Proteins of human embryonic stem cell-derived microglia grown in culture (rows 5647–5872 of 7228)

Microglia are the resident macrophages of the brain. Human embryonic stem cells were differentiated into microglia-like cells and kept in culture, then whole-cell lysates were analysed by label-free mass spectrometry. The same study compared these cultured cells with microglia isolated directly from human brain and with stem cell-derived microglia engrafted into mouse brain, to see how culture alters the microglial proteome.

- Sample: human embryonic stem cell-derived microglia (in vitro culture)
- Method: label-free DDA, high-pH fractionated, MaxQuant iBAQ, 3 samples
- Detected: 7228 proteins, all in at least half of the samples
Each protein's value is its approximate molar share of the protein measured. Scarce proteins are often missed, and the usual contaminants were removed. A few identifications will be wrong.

| rank | gene name | share (ppm) | detected in |
| --- | --- | --- | --- |
| 5647 | POLR3C | 2.1 | 3/3 |
| 5648 | PLXNA1 | 2.1 | 3/3 |
| 5649 | GTF3C1 | 2.1 | 3/3 |
| 5650 | FARS2 | 2.1 | 3/3 |
| 5651 | MED17 | 2.1 | 3/3 |
| 5652 | PHRF1 | 2.1 | 3/3 |
| 5653 | TPRN | 2.1 | 3/3 |
| 5654 | POLA2 | 2.1 | 3/3 |
| 5655 | SUOX | 2.1 | 2/3 |
| 5656 | MRM1 | 2.1 | 3/3 |
| 5657 | EVI5 | 2.1 | 3/3 |
| 5658 | LFNG | 2.1 | 3/3 |
| 5659 | ANKRD13D | 2.1 | 3/3 |
| 5660 | NFRKB | 2.1 | 3/3 |
| 5661 | ORC4 | 2.1 | 3/3 |
| 5662 | RBM33 | 2.1 | 3/3 |
| 5663 | MEF2A | 2.1 | 3/3 |
| 5664 | VAV2 | 2.1 | 3/3 |
| 5665 | SNUPN | 2.1 | 2/3 |
| 5666 | C1GALT1C1 | 2.1 | 2/3 |
| 5667 | POFUT2 | 2.1 | 3/3 |
| 5668 | NRF1 | 2.1 | 3/3 |
| 5669 | TMOD2 | 2.1 | 2/3 |
| 5670 | ZDBF2 | 2.1 | 2/3 |
| 5671 | CHD2 | 2.1 | 3/3 |
| 5672 | MPHOSPH8 | 2.1 | 3/3 |
| 5673 | RCAN3 | 2.1 | 2/3 |
| 5674 | TUBGCP6 | 2.1 | 3/3 |
| 5675 | OPHN1 | 2.1 | 2/3 |
| 5676 | ELP4 | 2.1 | 3/3 |
| 5677 | ANKRD10 | 2.1 | 3/3 |
| 5678 | TMEM59 | 2.1 | 3/3 |
| 5679 | CHKA | 2.1 | 3/3 |
| 5680 | RAB28 | 2.1 | 2/3 |
| 5681 | PPL | 2.1 | 3/3 |
| 5682 | ST3GAL6 | 2.1 | 3/3 |
| 5683 | DOCK1 | 2.1 | 3/3 |
| 5684 | COMMD6 | 2.1 | 2/3 |
| 5685 | TACSTD2 | 2.1 | 3/3 |
| 5686 | ECHDC3 | 2.1 | 2/3 |
| 5687 | RPAP1 | 2.1 | 3/3 |
| 5688 | CCNT1 | 2.1 | 3/3 |
| 5689 | RASGRP3 | 2.1 | 3/3 |
| 5690 | CDC37L1 | 2.1 | 3/3 |
| 5691 | IQSEC2 | 2.1 | 3/3 |
| 5692 | TSPYL1 | 2.1 | 3/3 |
| 5693 | SMPDL3B | 2 | 2/3 |
| 5694 | SYNGR1 | 2 | 2/3 |
| 5695 | ZER1 | 2 | 3/3 |
| 5696 | ACTR8 | 2 | 3/3 |
| 5697 | SEMA3C | 2 | 3/3 |
| 5698 | NOB1 | 2 | 2/3 |
| 5699 | DENND11 | 2 | 3/3 |
| 5700 | PBLD | 2 | 3/3 |
| 5701 | ZDHHC24 | 2 | 2/3 |
| 5702 | TUBGCP4 | 2 | 3/3 |
| 5703 | HAAO | 2 | 2/3 |
| 5704 | SUSD6 | 2 | 2/3 |
| 5705 | CFAP298 | 2 | 2/3 |
| 5706 | DENND6A | 2 | 3/3 |
| 5707 | SLMAP | 2 | 3/3 |
| 5708 | MARK3 | 2 | 3/3 |
| 5709 | PIK3CB | 2 | 3/3 |
| 5710 | ITFG2 | 2 | 3/3 |
| 5711 | CANT1 | 2 | 2/3 |
| 5712 | EFNB1 | 2 | 3/3 |
| 5713 | TNFRSF10B | 2 | 2/3 |
| 5714 | TRAF3 | 2 | 3/3 |
| 5715 | NEPRO | 2 | 3/3 |
| 5716 | CCPG1 | 2 | 3/3 |
| 5717 | INCENP | 2 | 2/3 |
| 5718 | CTSK | 2 | 2/3 |
| 5719 | MAPRE3 | 2 | 3/3 |
| 5720 | RBMXL1 | 2 | 3/3 |
| 5721 | YAF2 | 2 | 3/3 |
| 5722 | TASL | 2 | 3/3 |
| 5723 | DOLPP1 | 2 | 2/3 |
| 5724 | PGS1 | 2 | 3/3 |
| 5725 | RGS12 | 2 | 3/3 |
| 5726 | SH3BP2 | 2 | 3/3 |
| 5727 | DCUN1D3 | 2 | 3/3 |
| 5728 | ADA2 | 2 | 3/3 |
| 5729 | CCDC28A | 2 | 3/3 |
| 5730 | MOB3B | 2 | 2/3 |
| 5731 | POMP | 2 | 2/3 |
| 5732 | MAP2K5 | 2 | 3/3 |
| 5733 | MGAT4A | 2 | 3/3 |
| 5734 | USP13 | 2 | 3/3 |
| 5735 | ATXN3 | 2 | 3/3 |
| 5736 | MRPL51 | 2 | 2/3 |
| 5737 | ZNFX1 | 2 | 3/3 |
| 5738 | ARIH2 | 2 | 3/3 |
| 5739 | ANAPC1 | 2 | 3/3 |
| 5740 | SMAD4 | 2 | 3/3 |
| 5741 | TRMT5 | 2 | 3/3 |
| 5742 | CARD8 | 2 | 3/3 |
| 5743 | TMEM161B | 2 | 3/3 |
| 5744 | SNTB2 | 2 | 3/3 |
| 5745 | CEP120 | 2 | 2/3 |
| 5746 | STS | 2 | 3/3 |
| 5747 | RPP21 | 2 | 3/3 |
| 5748 | COL1A2 | 2 | 3/3 |
| 5749 | TFB1M | 2 | 3/3 |
| 5750 | SMPD1 | 2 | 3/3 |
| 5751 | FAM133B | 1.9 | 2/3 |
| 5752 | SMPD2 | 1.9 | 3/3 |
| 5753 | TFEB | 1.9 | 2/3 |
| 5754 | MCM3AP | 1.9 | 3/3 |
| 5755 | CLCN6 | 1.9 | 3/3 |
| 5756 | MSTO1 | 1.9 | 3/3 |
| 5757 | LIG1 | 1.9 | 3/3 |
| 5758 | NAA35 | 1.9 | 3/3 |
| 5759 | NOL4L | 1.9 | 3/3 |
| 5760 | PDK2 | 1.9 | 3/3 |
| 5761 | REPS2 | 1.9 | 3/3 |
| 5762 | ATF3 | 1.9 | 2/3 |
| 5763 | GOLPH3L | 1.9 | 3/3 |
| 5764 | SLU7 | 1.9 | 3/3 |
| 5765 | RBSN | 1.9 | 3/3 |
| 5766 | CIAO3 | 1.9 | 3/3 |
| 5767 | UBR5 | 1.9 | 3/3 |
| 5768 | ZMYM3 | 1.9 | 3/3 |
| 5769 | SLC8B1 | 1.9 | 3/3 |
| 5770 | ZCCHC17 | 1.9 | 2/3 |
| 5771 | SAP130 | 1.9 | 3/3 |
| 5772 | INTS1 | 1.9 | 3/3 |
| 5773 | CNOT4 | 1.9 | 3/3 |
| 5774 | PRMT7 | 1.9 | 2/3 |
| 5775 | ITPRID2 | 1.9 | 3/3 |
| 5776 | CTDSPL2 | 1.9 | 3/3 |
| 5777 | TMEM186 | 1.9 | 2/3 |
| 5778 | MCL1 | 1.9 | 2/3 |
| 5779 | ATRIP | 1.9 | 2/3 |
| 5780 | AP4B1 | 1.9 | 3/3 |
| 5781 | DENND1A | 1.9 | 3/3 |
| 5782 | ZBTB7A | 1.9 | 3/3 |
| 5783 | BLTP3B | 1.9 | 3/3 |
| 5784 | PHAF1 | 1.9 | 3/3 |
| 5785 | PXMP2 | 1.9 | 3/3 |
| 5786 | RBM15B | 1.9 | 2/3 |
| 5787 | NAB2 | 1.9 | 3/3 |
| 5788 | RING1 | 1.9 | 3/3 |
| 5789 | NFKBIB | 1.9 | 3/3 |
| 5790 | GEM | 1.9 | 2/3 |
| 5791 | HLA-DPB1 | 1.9 | 2/3 |
| 5792 | ZMYND8 | 1.9 | 3/3 |
| 5793 | VSIR | 1.9 | 2/3 |
| 5794 | POLB | 1.9 | 3/3 |
| 5795 | TLCD2 | 1.9 | 3/3 |
| 5796 | METTL14 | 1.9 | 3/3 |
| 5797 | RGS1 | 1.9 | 3/3 |
| 5798 | POLR1E | 1.9 | 3/3 |
| 5799 | CSF2RA | 1.9 | 3/3 |
| 5800 | KIAA0319L | 1.9 | 3/3 |
| 5801 | PFKFB3 | 1.9 | 3/3 |
| 5802 | LILRB3 | 1.9 | 3/3 |
| 5803 | DUSP22 | 1.9 | 2/3 |
| 5804 | DYRK1A | 1.9 | 3/3 |
| 5805 | DHX8 | 1.9 | 3/3 |
| 5806 | CALCOCO2 | 1.9 | 3/3 |
| 5807 | TERF2 | 1.9 | 3/3 |
| 5808 | WDFY3 | 1.9 | 3/3 |
| 5809 | GTF2H1 | 1.8 | 3/3 |
| 5810 | NME7 | 1.8 | 3/3 |
| 5811 | RGPD3 | 1.8 | 3/3 |
| 5812 | LRRC14 | 1.8 | 3/3 |
| 5813 | MPV17L2 | 1.8 | 2/3 |
| 5814 | INTS11 | 1.8 | 3/3 |
| 5815 | MED18 | 1.8 | 2/3 |
| 5816 | FBXL12 | 1.8 | 2/3 |
| 5817 | NDUFAB1 | 1.8 | 2/3 |
| 5818 | FAM120B | 1.8 | 3/3 |
| 5819 | RNF146 | 1.8 | 3/3 |
| 5820 | MOSPD1 | 1.8 | 2/3 |
| 5821 | MAP4K5 | 1.8 | 3/3 |
| 5822 | DIP2A | 1.8 | 3/3 |
| 5823 | CEMIP2 | 1.8 | 3/3 |
| 5824 | RNGTT | 1.8 | 3/3 |
| 5825 | RIOK1 | 1.8 | 3/3 |
| 5826 | SORL1 | 1.8 | 2/3 |
| 5827 | STARD4 | 1.8 | 2/3 |
| 5828 | VIRMA | 1.8 | 3/3 |
| 5829 | SNX33 | 1.8 | 3/3 |
| 5830 | B3GNT2 | 1.8 | 3/3 |
| 5831 | PRKAB2 | 1.8 | 2/3 |
| 5832 | DSE | 1.8 | 3/3 |
| 5833 | GNB1L | 1.8 | 3/3 |
| 5834 | PTEN | 1.8 | 3/3 |
| 5835 | FASTKD2 | 1.8 | 3/3 |
| 5836 | GSTCD | 1.8 | 3/3 |
| 5837 | PLD2 | 1.8 | 3/3 |
| 5838 | RNF166 | 1.8 | 2/3 |
| 5839 | SERAC1 | 1.8 | 3/3 |
| 5840 | FBXO21 | 1.8 | 3/3 |
| 5841 | EPHB2 | 1.8 | 3/3 |
| 5842 | SERPINF1 | 1.8 | 2/3 |
| 5843 | PRIM1 | 1.8 | 3/3 |
| 5844 | HERC5 | 1.8 | 2/3 |
| 5845 | ABHD17A | 1.8 | 2/3 |
| 5846 | ACD | 1.8 | 2/3 |
| 5847 | ZNHIT2 | 1.8 | 3/3 |
| 5848 | ENAH | 1.8 | 3/3 |
| 5849 | CYLD | 1.8 | 3/3 |
| 5850 | ARK2N | 1.8 | 2/3 |
| 5851 | PMM1 | 1.8 | 3/3 |
| 5852 | SNX13 | 1.8 | 3/3 |
| 5853 | RPUSD2 | 1.8 | 3/3 |
| 5854 | DEPDC5 | 1.8 | 3/3 |
| 5855 | PPM1L | 1.8 | 2/3 |
| 5856 | AKAP9 | 1.8 | 3/3 |
| 5857 | PPIL2 | 1.8 | 3/3 |
| 5858 | MGAT5 | 1.8 | 3/3 |
| 5859 | OMA1 | 1.8 | 3/3 |
| 5860 | ORC2 | 1.8 | 3/3 |
| 5861 | DHDDS | 1.8 | 2/3 |
| 5862 | HGH1 | 1.8 | 3/3 |
| 5863 | CNOT8 | 1.8 | 3/3 |
| 5864 | PUM2 | 1.8 | 3/3 |
| 5865 | FAM168A | 1.8 | 2/3 |
| 5866 | NPRL2 | 1.8 | 3/3 |
| 5867 | THEM4 | 1.8 | 2/3 |
| 5868 | CXXC1 | 1.8 | 3/3 |
| 5869 | PIGO | 1.8 | 3/3 |
| 5870 | CAMP | 1.8 | 3/3 |
| 5871 | HELZ | 1.8 | 3/3 |
| 5872 | SRPK1 | 1.8 | 3/3 |